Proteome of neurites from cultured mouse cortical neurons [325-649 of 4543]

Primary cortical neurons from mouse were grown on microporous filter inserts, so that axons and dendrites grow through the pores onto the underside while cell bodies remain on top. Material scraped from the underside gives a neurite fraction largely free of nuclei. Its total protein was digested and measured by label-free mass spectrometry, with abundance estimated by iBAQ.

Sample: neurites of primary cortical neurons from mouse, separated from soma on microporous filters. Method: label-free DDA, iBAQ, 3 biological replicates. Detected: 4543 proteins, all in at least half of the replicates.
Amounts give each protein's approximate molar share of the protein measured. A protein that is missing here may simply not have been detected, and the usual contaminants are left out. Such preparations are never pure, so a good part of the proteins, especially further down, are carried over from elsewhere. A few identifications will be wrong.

- Adh5, Alcohol dehydrogenase class-3 [P28474]  670 ppm
- Atat1, Alpha-tubulin N-acetyltransferase 1 [Q8K341]  670 ppm
- Dync1li1, Cytoplasmic dynein 1 light intermediate chain 1 [Q8R1Q8]  670 ppm
- Atox1, Copper transport protein ATOX1 [O08997]  670 ppm
- Napg, Gamma-soluble NSF attachment protein [Q9CWZ7]  660 ppm
- Tppp3, Tubulin polymerization-promoting protein family member 3 [Q9CRB6]  660 ppm
- Calm3/Calm2/Calm1, Calmodulin-3 [P0DP28]  650 ppm
- Eif4h, Eukaryotic translation initiation factor 4H [Q9WUK2]  650 ppm
- Nsdhl, Sterol-4-alpha-carboxylate 3-dehydrogenase, decarboxylating [Q9R1J0]  650 ppm
- Itpa, Inosine triphosphate pyrophosphatase [Q9D892]  640 ppm
- Brk1, Protein BRICK1 [Q91VR8]  640 ppm
- Wbp2, WW domain-binding protein 2 [P97765]  640 ppm
- Gsk3b, Glycogen synthase kinase-3 beta [Q9WV60]  640 ppm
- Map6, Microtubule-associated protein 6 [Q7TSJ2]  640 ppm
- Kif2a, Kinesin-like protein KIF2A [P28740]  640 ppm
- Arhgap1, Rho GTPase-activating protein 1 [Q5FWK3]  630 ppm
- Cct4, T-complex protein 1 subunit delta [P80315]  630 ppm
- Canx, Calnexin [P35564]  630 ppm
- Cfl2, Cofilin-2 [P45591]  630 ppm
- Psma6, Proteasome subunit alpha type-6 [Q9QUM9]  620 ppm
- Gnb2, Guanine nucleotide-binding protein G(I)/G(S)/G(T) subunit beta-2 [P62880]  620 ppm
- Rac3, Ras-related C3 botulinum toxin substrate 3 [P60764]  620 ppm
- Cyria, CYFIP-related Rac1 interactor A [Q8BHZ0]  620 ppm
- Phb1, Prohibitin 1 [P67778]  620 ppm
- Nap1l4, Nucleosome assembly protein 1-like 4 [Q78ZA7]  620 ppm
- Idi1, Isopentenyl-diphosphate Delta-isomerase 1 [P58044]  620 ppm
- Ina, Alpha-internexin [P46660]  610 ppm
- Gng4, Guanine nucleotide-binding protein G(I)/G(S)/G(O) subunit gamma-4 [P50153]  610 ppm
- Fh, Fumarate hydratase, mitochondrial [P97807]  610 ppm
- Tubb4b, Tubulin beta-4B chain [P68372]  610 ppm
- Phb2, Prohibitin-2 [O35129]  590 ppm
- Myo5a, Unconventional myosin-Va [Q99104]  590 ppm
- Rbx1, E3 ubiquitin-protein ligase RBX1 [P62878]  590 ppm
- Nefm, Neurofilament medium polypeptide [P08553]  590 ppm
- Dynlt1, Dynein light chain Tctex-type 1 [P51807]  590 ppm
- Slc25a11, Mitochondrial 2-oxoglutarate/malate carrier protein [Q9CR62]  590 ppm
- Stx12, Syntaxin-12 [Q9ER00]  590 ppm
- Wdr1, WD repeat-containing protein 1 [O88342]  590 ppm
- Chmp4b, Charged multivesicular body protein 4b [Q9D8B3]  580 ppm
- Cyrib, CYFIP-related Rac1 interactor B [Q921M7]  580 ppm
- Grb2, Growth factor receptor-bound protein 2 [Q60631]  580 ppm
- Cdh13, Cadherin-13 [Q9WTR5]  580 ppm
- Pdia3, Protein disulfide-isomerase A3 [P27773]  580 ppm
- Psma2, Proteasome subunit alpha type-2 [P49722]  580 ppm
- Aldoc, Fructose-bisphosphate aldolase C [P05063]  570 ppm
- Srm, Spermidine synthase [Q64674]  570 ppm
- Epb41l1, Band 4.1-like protein 1 [Q9Z2H5]  570 ppm
- Uqcrc1, Cytochrome b-c1 complex subunit 1, mitochondrial [Q9CZ13]  570 ppm
- Tiprl, TIP41-like protein [Q8BH58]  570 ppm
- Vps26b, Vacuolar protein sorting-associated protein 26B [Q8C0E2]  570 ppm
- Paics, Bifunctional phosphoribosylaminoimidazole carboxylase/phosphoribosylaminoimidazole succinocarboxamide synthetase [Q9DCL9]  560 ppm
- Jpt1, Jupiter microtubule associated homolog 1 [P97825]  560 ppm
- Nefl, Neurofilament light polypeptide [P08551]  560 ppm
- Ntm, Neurotrimin [Q99PJ0]  560 ppm
- Cox4i1, Cytochrome c oxidase subunit 4 isoform 1, mitochondrial [P19783]  550 ppm
- Map2k1, Dual specificity mitogen-activated protein kinase kinase 1 [P31938]  550 ppm
- Pfkl, ATP-dependent 6-phosphofructokinase, liver type [P12382]  550 ppm
- Ola1, Obg-like ATPase 1 [Q9CZ30]  550 ppm
- Gsto1, Glutathione S-transferase omega-1 [O09131]  550 ppm
- Klc1, Kinesin light chain 1 [O88447]  550 ppm
- Cox6a1, Cytochrome c oxidase subunit 6A1, mitochondrial [P43024]  550 ppm
- Vdac2, Non-selective voltage-gated ion channel VDAC2 [Q60930]  540 ppm
- Atp6v1d, V-type proton ATPase subunit D [P57746]  540 ppm
- Pgd, 6-phosphogluconate dehydrogenase, decarboxylating [Q9DCD0]  530 ppm
- Arl6ip1, ADP-ribosylation factor-like protein 6-interacting protein 1 [Q9JKW0]  530 ppm
- Scamp1, Secretory carrier-associated membrane protein 1 [Q8K021]  530 ppm
- Lancl2, LanC-like protein 2 [Q9JJK2]  530 ppm
- Pafah1b3, Platelet-activating factor acetylhydrolase IB subunit alpha1 [Q61205]  530 ppm
- Sdha, Succinate dehydrogenase [ubiquinone] flavoprotein subunit, mitochondrial [Q8K2B3]  530 ppm
- Gars1, Glycine--tRNA ligase [Q9CZD3]  530 ppm
- Hspa12a, Heat shock 70 kDa protein 12A [Q8K0U4]  530 ppm
- Ndufs6, NADH dehydrogenase [ubiquinone] iron-sulfur protein 6, mitochondrial [P52503]  520 ppm
- Nt5c, 5'(3')-deoxyribonucleotidase, cytosolic type [Q9JM14]  520 ppm
- Wasf1, Actin-binding protein WASF1 [Q8R5H6]  520 ppm
- Nckap1, Nck-associated protein 1 [P28660]  520 ppm
- Cisd1, CDGSH iron-sulfur domain-containing protein 1 [Q91WS0]  510 ppm
- Cadm2, Cell adhesion molecule 2 [Q8BLQ9]  510 ppm
- Napa, Alpha-soluble NSF attachment protein [Q9DB05]  510 ppm
- Atp2b1, Plasma membrane calcium-transporting ATPase 1 [G5E829]  510 ppm
- Sgta, Small glutamine-rich tetratricopeptide repeat-containing protein alpha [Q8BJU0]  510 ppm
- Prkar2a, cAMP-dependent protein kinase type II-alpha regulatory subunit [P12367]  510 ppm
- Atp5pb, ATP synthase peripheral stalk subunit b, mitochondrial [Q9CQQ7]  510 ppm
- Arpc5, Actin-related protein 2/3 complex subunit 5 [Q9CPW4]  510 ppm
- Dbnl, Drebrin-like protein [Q62418]  500 ppm
- Ap1b1, AP-1 complex subunit beta-1 [O35643]  500 ppm
- Rab3b, Ras-related protein Rab-3B [Q9CZT8]  500 ppm
- Ehd1, EH domain-containing protein 1 [Q9WVK4]  500 ppm
- Tomm22, Mitochondrial import receptor subunit TOM22 homolog [Q9CPQ3]  500 ppm
- Slc25a5, ADP/ATP translocase 2 [P51881]  500 ppm
- Gdap1, Ganglioside-induced differentiation-associated protein 1 [O88741]  500 ppm
- Psmb5, Proteasome subunit beta type-5 [O55234]  500 ppm
- Ndufs1, NADH-ubiquinone oxidoreductase 75 kDa subunit, mitochondrial [Q91VD9]  490 ppm
- Atp5po, ATP synthase peripheral stalk subunit OSCP, mitochondrial [Q9DB20]  490 ppm
- Cndp2, Cytosolic non-specific dipeptidase [Q9D1A2]  490 ppm
- Lypla2, Acyl-protein thioesterase 2 [Q9WTL7]  480 ppm
- Cacna2d1, Voltage-dependent calcium channel subunit alpha-2/delta-1 [O08532]  480 ppm
- Rala, Ras-related protein Ral-A [P63321]  480 ppm
- Tufm, Elongation factor Tu, mitochondrial [Q8BFR5]  480 ppm
- Septin6, Septin-6 [Q9R1T4]  480 ppm
- Pgm2l1, Glucose 1,6-bisphosphate synthase [Q8CAA7]  480 ppm
- Sh3glb2, Endophilin-B2 [Q8R3V5]  470 ppm
- Mvd, Diphosphomevalonate decarboxylase [Q99JF5]  470 ppm
- Ctnnb1, Catenin beta-1 [Q02248]  470 ppm
- Gpm6b, Neuronal membrane glycoprotein M6-b [P35803]  470 ppm
- Ddah2, Putative hydrolase DDAH2 [Q99LD8]  470 ppm
- Gna11, Guanine nucleotide-binding protein subunit alpha-11 [P21278]  470 ppm
- Ndufa8, NADH dehydrogenase [ubiquinone] 1 alpha subcomplex subunit 8 [Q9DCJ5]  470 ppm
- Psmb6, Proteasome subunit beta type-6 [Q60692]  470 ppm
- Dpy30, Protein dpy-30 homolog [Q99LT0]  460 ppm
- Rab35, Ras-related protein Rab-35 [Q6PHN9]  460 ppm
- Gphn, Gephyrin [Q8BUV3]  460 ppm
- Nptn, Neuroplastin [P97300]  460 ppm
- Dctn1, Dynactin subunit 1 [O08788]  460 ppm
- Aprt, Adenine phosphoribosyltransferase [P08030]  460 ppm
- Add2, Beta-adducin [Q9QYB8]  450 ppm
- Timm9, Mitochondrial import inner membrane translocase subunit Tim9 [Q9WV98]  450 ppm
- Nrgn, Neurogranin [P60761]  450 ppm
- Ykt6, Synaptobrevin homolog YKT6 [Q9CQW1]  450 ppm
- Kif5c, Kinesin heavy chain isoform 5C [P28738]  450 ppm
- Nipsnap1, Protein NipSnap homolog 1 [O55125]  450 ppm
- Blmh, Bleomycin hydrolase [Q8R016]  450 ppm
- Psmd7, 26S proteasome non-ATPase regulatory subunit 7 [P26516]  450 ppm
- Dnpep, Aspartyl aminopeptidase [Q9Z2W0]  440 ppm
- Prep, Prolyl endopeptidase [Q9QUR6]  440 ppm
- Prdx6, Peroxiredoxin-6 [O08709]  440 ppm
- Rplp1, Large ribosomal subunit protein P1 [P47955]  440 ppm
- Rab2a, Ras-related protein Rab-2A [P53994]  440 ppm
- Bsg, Basigin [P18572]  440 ppm
- Sh3gl1, Endophilin-A2 [Q62419]  440 ppm
- Cttn, Src substrate cortactin [Q60598]  430 ppm
- Rab6b, Ras-related protein Rab-6B [P61294]  430 ppm
- Adap1, ArfGAP with dual PH domains 1 [E9PY16]  430 ppm
- Ptpa, Serine/threonine-protein phosphatase 2A activator [P58389]  430 ppm
- Ndufa7, NADH dehydrogenase [ubiquinone] 1 alpha subcomplex subunit 7 [Q9Z1P6]  430 ppm
- Akr1a1, Aldo-keto reductase family 1 member A1 [Q9JII6]  430 ppm
- Dld, Dihydrolipoyl dehydrogenase, mitochondrial [O08749]  430 ppm
- Atp2a2, Sarcoplasmic/endoplasmic reticulum calcium ATPase 2 [O55143]  430 ppm
- Ppp1cb, Serine/threonine-protein phosphatase PP1-beta catalytic subunit [P62141]  430 ppm
- Rtn3, Reticulon-3 [Q9ES97]  430 ppm
- Ctbp1, C-terminal-binding protein 1 [O88712]  420 ppm
- Cyc1, Cytochrome c1, heme protein, mitochondrial [Q9D0M3]  420 ppm
- Hist1h2bp/H2bc12/H2bc4/…, Histone H2B type 1-P [Q8CGP2]  420 ppm
- Glod4, Glyoxalase domain-containing protein 4 [Q9CPV4]  420 ppm
- Psma7, Proteasome subunit alpha type-7 [Q9Z2U0]  420 ppm
- Scg2, Secretogranin-2 [Q03517]  420 ppm
- Cox6b1, Cytochrome c oxidase subunit 6B1 [P56391]  420 ppm
- Stx7, Syntaxin-7 [O70439]  420 ppm
- Pygb, Glycogen phosphorylase, brain form [Q8CI94]  420 ppm
- Cox6c, Cytochrome c oxidase subunit 6C [Q9CPQ1]  410 ppm
- Abi1, Abl interactor 1 [Q8CBW3]  410 ppm
- Psmb2, Proteasome subunit beta type-2 [Q9R1P3]  410 ppm
- Fis1, Mitochondrial fission 1 protein [Q9CQ92]  410 ppm
- Pdha1, Pyruvate dehydrogenase E1 component subunit alpha, somatic form, mitochondrial [P35486]  410 ppm
- Phf24, PHD finger protein 24 [Q80TL4]  410 ppm
- Tuba4a, Tubulin alpha-4A chain [P68368]  410 ppm
- Txndc17, Thioredoxin domain-containing protein 17 [Q9CQM5]  410 ppm
- Ppp2r5e, Serine/threonine-protein phosphatase 2A 56 kDa regulatory subunit epsilon isoform [Q61151]  410 ppm
- Atl1, Atlastin-1 [Q8BH66]  410 ppm
- Nudt2, Bis(5'-nucleosyl)-tetraphosphatase [asymmetrical] [P56380]  400 ppm
- Trim2, Tripartite motif-containing protein 2 [Q9ESN6]  400 ppm
- Dnaja2, DnaJ homolog subfamily A member 2 [Q9QYJ0]  400 ppm
- Rab3d, Ras-related protein Rab-3D [P35276]  400 ppm
- Slc25a1, Tricarboxylate transport protein, mitochondrial [Q8JZU2]  400 ppm
- Synj1, Synaptojanin-1 [Q8CHC4]  400 ppm
- Prkcg, Protein kinase C gamma type [P63318]  390 ppm
- Sh3bgrl, Adapter Sh3bgrl [Q9JJU8]  390 ppm
- Rab18, Ras-related protein Rab-18 [P35293]  390 ppm
- Acsl4, Long-chain-fatty-acid--CoA ligase 4 [Q9QUJ7]  390 ppm
- Sdhb, Succinate dehydrogenase [ubiquinone] iron-sulfur subunit, mitochondrial [Q9CQA3]  390 ppm
- Glrx, Glutaredoxin-1 [Q9QUH0]  390 ppm
- Alg2, Alpha-1,3/1,6-mannosyltransferase ALG2 [Q9DBE8]  390 ppm
- Hsd17b10, 3-hydroxyacyl-CoA dehydrogenase type-2 [O08756]  390 ppm
- Ctnna2, Catenin alpha-2 [Q61301]  390 ppm
- Pip4k2b, Phosphatidylinositol 5-phosphate 4-kinase type-2 beta [Q80XI4]  390 ppm
- Psmb7, Proteasome subunit beta type-7 [P70195]  390 ppm
- Gnas, Guanine nucleotide-binding protein G(s) subunit alpha isoforms short [P63094]  390 ppm
- Reep5, Receptor expression-enhancing protein [G3X8R0]  390 ppm
- Csnk2a1, Casein kinase II subunit alpha [Q60737]  390 ppm
- Hecw1, E3 ubiquitin-protein ligase HECW1 [Q8K4P8]  380 ppm
- Diras2, GTP-binding protein Di-Ras2 [Q5PR73]  380 ppm
- Grcc10, Protein C10 [O35127]  380 ppm
- Uqcrfs1, Cytochrome b-c1 complex subunit Rieske, mitochondrial [Q9CR68]  380 ppm
- Spr, Sepiapterin reductase [Q64105]  380 ppm
- Tollip, Toll-interacting protein [Q9QZ06]  380 ppm
- Cops4, COP9 signalosome complex subunit 4 [O88544]  380 ppm
- Ppp1ca, Serine/threonine-protein phosphatase PP1-alpha catalytic subunit [P62137]  370 ppm
- Xpnpep1, Xaa-Pro aminopeptidase 1 [Q6P1B1]  370 ppm
- Gnaz, Guanine nucleotide-binding protein G(z) subunit alpha [O70443]  370 ppm
- Ndrg4, Protein NDRG4 [Q8BTG7]  370 ppm
- Phyhipl, Phytanoyl-CoA hydroxylase-interacting protein-like [Q8BGT8]  370 ppm
- Nln, Neurolysin, mitochondrial [Q91YP2]  370 ppm
- Ubqln2, Ubiquilin-2 [Q9QZM0]  370 ppm
- Gsk3a, Glycogen synthase kinase-3 alpha [Q2NL51]  360 ppm
- Prdx4, Peroxiredoxin-4 [O08807]  360 ppm
- Tsn, Translin [Q62348]  360 ppm
- Pde2a, cGMP-dependent 3',5'-cyclic phosphodiesterase [Q922S4]  360 ppm
- Mtnd4, NADH-ubiquinone oxidoreductase chain 4 [P03911]  360 ppm
- Psmd9, 26S proteasome non-ATPase regulatory subunit 9 [Q9CR00]  360 ppm
- Calr, Calreticulin [P14211]  360 ppm
- Tomm70, Mitochondrial import receptor subunit TOM70 [Q9CZW5]  360 ppm
- Enoph1, Enolase-phosphatase E1 [Q8BGB7]  360 ppm
- Mapk3, Mitogen-activated protein kinase 3 [Q63844]  360 ppm
- Gnai2, Guanine nucleotide-binding protein G(i) subunit alpha-2 [P08752]  360 ppm
- Aak1, AP2-associated protein kinase 1 [Q3UHJ0]  360 ppm
- Arrb1, Beta-arrestin-1 [Q8BWG8]  360 ppm
- Echs1, Enoyl-CoA hydratase, mitochondrial [Q8BH95]  360 ppm
- Vgf, Neurosecretory protein VGF [Q0VGU4]  350 ppm
- Ahsa1, Activator of 90 kDa heat shock protein ATPase homolog 1 [Q8BK64]  350 ppm
- Cdk5, Cyclin-dependent kinase 5 [P49615]  350 ppm
- Pfdn6, Prefoldin subunit 6 [Q03958]  350 ppm
- Zc2hc1a, Zinc finger C2HC domain-containing protein 1A [Q8BJH1]  350 ppm
- Suclg1, Succinate--CoA ligase [ADP/GDP-forming] subunit alpha, mitochondrial [Q9WUM5]  350 ppm
- Sars1, Serine--tRNA ligase, cytoplasmic [P26638]  350 ppm
- Cask, Peripheral plasma membrane protein CASK [O70589]  350 ppm
- Map2k4, Dual specificity mitogen-activated protein kinase kinase 4 [P47809]  350 ppm
- Rad23b, UV excision repair protein RAD23 homolog B [P54728]  340 ppm
- Ndufb4, NADH dehydrogenase [ubiquinone] 1 beta subcomplex subunit 4 [Q9CQC7]  340 ppm
- Ehd3, EH domain-containing protein 3 [Q9QXY6]  340 ppm
- Ipo5, Importin-5 [Q8BKC5]  340 ppm
- Actr1a, Alpha-centractin [P61164]  340 ppm
- Abat, 4-aminobutyrate aminotransferase, mitochondrial [P61922]  340 ppm
- Tom1l2, TOM1-like protein 2 [Q5SRX1]  340 ppm
- Scoc, Short coiled-coil protein [Q78YZ6]  340 ppm
- Hspa9, Stress-70 protein, mitochondrial [P38647]  340 ppm
- Cstb, Cystatin-B [Q62426]  340 ppm
- Kctd12, BTB/POZ domain-containing protein KCTD12 [Q6WVG3]  340 ppm
- Cpe, Carboxypeptidase E [Q00493]  340 ppm
- Ap3m2, AP-3 complex subunit mu-2 [Q8R2R9]  340 ppm
- Dusp3, Dual specificity protein phosphatase 3 [Q9D7X3]  340 ppm
- Abracl, Costars family protein ABRACL [Q4KML4]  340 ppm
- Mpc2, Mitochondrial pyruvate carrier 2 [Q9D023]  340 ppm
- Actr10, Actin-related protein 10 [Q9QZB7]  340 ppm
- Uqcr10, Cytochrome b-c1 complex subunit 9 [Q8R1I1]  340 ppm
- Me1, NADP-dependent malic enzyme [P06801]  340 ppm
- Armc6, Armadillo repeat-containing protein 6 [Q8BNU0]  330 ppm
- Rheb, GTP-binding protein Rheb [Q921J2]  330 ppm
- Gabarapl2, Gamma-aminobutyric acid receptor-associated protein-like 2 [P60521]  330 ppm
- Fsd1, Fibronectin type III and SPRY domain-containing protein 1 [Q7TPM6]  330 ppm
- Palm, Paralemmin-1 [Q9Z0P4]  330 ppm
- Ppid, Peptidyl-prolyl cis-trans isomerase D [Q9CR16]  330 ppm
- Pin1, Peptidyl-prolyl cis-trans isomerase NIMA-interacting 1 [Q9QUR7]  330 ppm
- Cend1, Cell cycle exit and neuronal differentiation protein 1 [Q9JKC6]  330 ppm
- Vdac3, Non-selective voltage-gated ion channel VDAC3 [Q60931]  330 ppm
- Ndufv1, NADH dehydrogenase [ubiquinone] flavoprotein 1, mitochondrial [Q91YT0]  330 ppm
- Psmc5, 26S proteasome regulatory subunit 8 [P62196]  330 ppm
- Psmd2, 26S proteasome non-ATPase regulatory subunit 2 [Q8VDM4]  320 ppm
- Oga, Protein O-GlcNAcase [Q9EQQ9]  320 ppm
- Wars1, Tryptophan--tRNA ligase, cytoplasmic [P32921]  320 ppm
- Fkbp1b, Peptidyl-prolyl cis-trans isomerase FKBP1B [Q9Z2I2]  320 ppm
- Dctn3, Dynactin subunit 3 [Q9Z0Y1]  320 ppm
- Ndufab1, Acyl carrier protein, mitochondrial [Q9CR21]  320 ppm
- Psma1, Proteasome subunit alpha type-1 [Q9R1P4]  320 ppm
- Uqcrh, Cytochrome b-c1 complex subunit 6, mitochondrial [P99028]  320 ppm
- Capns1, Calpain small subunit 1 [O88456]  320 ppm
- Ndufb9, NADH dehydrogenase [ubiquinone] 1 beta subcomplex subunit 9 [Q9CQJ8]  320 ppm
- Mrpl12, Large ribosomal subunit protein bL12m [Q9DB15]  320 ppm
- Dynlt3, Dynein light chain Tctex-type 3 [P56387]  320 ppm
- Syn3, Synapsin-3 [Q8JZP2]  320 ppm
- Hagh, Hydroxyacylglutathione hydrolase, mitochondrial [Q99KB8]  320 ppm
- Rasgrp2, RAS guanyl-releasing protein 2 [Q9QUG9]  320 ppm
- Wdr47, WD repeat-containing protein 47 [Q8CGF6]  320 ppm
- Rtn1, Reticulon-1 [Q8K0T0]  310 ppm
- Tnpo2, Transportin-2 [Q99LG2]  310 ppm
- Erc1, ELKS/Rab6-interacting/CAST family member 1 [Q99MI1]  310 ppm
- Pgp, Glycerol-3-phosphate phosphatase [Q8CHP8]  310 ppm
- Dlat, Dihydrolipoyllysine-residue acetyltransferase component of pyruvate dehydrogenase complex, mitochondrial [Q8BMF4]  310 ppm
- Prkacb, cAMP-dependent protein kinase catalytic subunit beta [P68181]  310 ppm
- Acyp1, Acylphosphatase-1 [P56376]  310 ppm
- Pdcd6, Programmed cell death protein 6 [P12815]  310 ppm
- Gps1, COP9 signalosome complex subunit 1 [Q99LD4]  310 ppm
- Lingo1, Leucine-rich repeat and immunoglobulin-like domain-containing nogo receptor-interacting protein 1 [Q9D1T0]  310 ppm
- Ap3b2, AP-3 complex subunit beta-2 [Q9JME5]  300 ppm
- Pdcd5, Programmed cell death protein 5 [P56812]  300 ppm
- Uqcrq, Cytochrome b-c1 complex subunit 8 [Q9CQ69]  300 ppm
- Ndufs5, NADH dehydrogenase [ubiquinone] iron-sulfur protein 5 [Q99LY9]  300 ppm
- Ndufa10, NADH dehydrogenase [ubiquinone] 1 alpha subcomplex subunit 10, mitochondrial [Q99LC3]  300 ppm
- Vbp1, Prefoldin subunit 3 [P61759]  300 ppm
- Rpl23a, Large ribosomal subunit protein uL23 [P62751]  300 ppm
- Cyfip2, Cytoplasmic FMR1-interacting protein 2 [Q5SQX6]  300 ppm
- Nsfl1c, NSFL1 cofactor p47 [Q9CZ44]  300 ppm
- Ube2o, (E3-independent) E2 ubiquitin-conjugating enzyme UBE2O [Q6ZPJ3]  300 ppm
- Sugt1, Protein SGT1 homolog [Q9CX34]  290 ppm
- Ndufa12, NADH dehydrogenase [ubiquinone] 1 alpha subcomplex subunit 12 [Q7TMF3]  290 ppm
- Psmd11, 26S proteasome non-ATPase regulatory subunit 11 [Q8BG32]  290 ppm
- Mpst, 3-mercaptopyruvate sulfurtransferase [Q99J99]  290 ppm
- Ndufs3, NADH dehydrogenase [ubiquinone] iron-sulfur protein 3, mitochondrial [Q9DCT2]  290 ppm
- Arl8a, ADP-ribosylation factor-like protein 8A [Q8VEH3]  290 ppm
- Snx3, Sorting nexin-3 [O70492]  290 ppm
- Ppp2r5d, Serine/threonine-protein phosphatase 2A 56 kDa regulatory subunit [Q91V89]  290 ppm
- Sdcbp, Syntenin-1 [O08992]  290 ppm
- Adprh, ADP-ribosylhydrolase ARH1 [P54923]  290 ppm
- Rab6a, Ras-related protein Rab-6A [P35279]  290 ppm
- Gucy1a1, Guanylate cyclase soluble subunit alpha-1 [Q9ERL9]  290 ppm
- Tprg1l, Tumor protein p63-regulated gene 1-like protein [Q9DBS2]  290 ppm
- Ppp2ca, Serine/threonine-protein phosphatase 2A catalytic subunit alpha isoform [P63330]  290 ppm
- Naxe, NAD(P)H-hydrate epimerase [Q8K4Z3]  290 ppm
- Ndufa5, NADH dehydrogenase [ubiquinone] 1 alpha subcomplex subunit 5 [Q9CPP6]  290 ppm
- Ap3d1, AP-3 complex subunit delta-1 [O54774]  290 ppm
- Psma3, Proteasome subunit alpha type-3 [O70435]  290 ppm
- Dync1i2, Cytoplasmic dynein 1 intermediate chain 2 [O88487]  290 ppm
- Psmd3, 26S proteasome non-ATPase regulatory subunit 3 [P14685]  290 ppm
- Kif21b, Kinesin-like protein KIF21B [Q9QXL1]  290 ppm
- Gpd2, Glycerol-3-phosphate dehydrogenase, mitochondrial [Q64521]  290 ppm
- Cdc42se2, CDC42 small effector protein 2 [Q8BGH7]  290 ppm
- Ndrg3, Protein NDRG3 [Q9QYF9]  280 ppm
- Idh3g, Isocitrate dehydrogenase [NAD] subunit gamma 1, mitochondrial [P70404]  280 ppm
- Psmc2, 26S proteasome regulatory subunit 7 [P46471]  280 ppm
- Actr1b, Beta-centractin [Q8R5C5]  280 ppm
- Tfrc, Transferrin receptor protein 1 [Q62351]  280 ppm
- Mvk, Mevalonate kinase [Q9R008]  280 ppm
- Ndufb1, NADH dehydrogenase [ubiquinone] 1 beta subcomplex subunit 1 [P0DN34]  280 ppm
- Pkia, cAMP-dependent protein kinase inhibitor alpha [P63248]  280 ppm
- Gatd3, Glutamine amidotransferase-like class 1 domain-containing protein 3, mitochondrial [Q9D172]  280 ppm
- Map1a, Microtubule-associated protein 1A [Q9QYR6]  280 ppm
- Prkaca, cAMP-dependent protein kinase catalytic subunit alpha [P05132]  280 ppm
- Ppib, Peptidyl-prolyl cis-trans isomerase B [P24369]  280 ppm
- Vapb, Vesicle-associated membrane protein-associated protein B [Q9QY76]  280 ppm
- Usp14, Ubiquitin carboxyl-terminal hydrolase 14 [Q9JMA1]  280 ppm
- Slc32a1, Vesicular inhibitory amino acid transporter [O35633]  280 ppm
- Eif4b, Eukaryotic translation initiation factor 4B [Q8BGD9]  280 ppm
- Rras2, Ras-related protein R-Ras2 [P62071]  280 ppm
- Uchl3, Ubiquitin carboxyl-terminal hydrolase isozyme L3 [Q9JKB1]  280 ppm
- Edil3, EGF-like repeat and discoidin I-like domain-containing protein 3 [O35474]  270 ppm
- Tpp2, Tripeptidyl-peptidase 2 [Q64514]  270 ppm
- Impa1, Inositol monophosphatase 1 [O55023]  270 ppm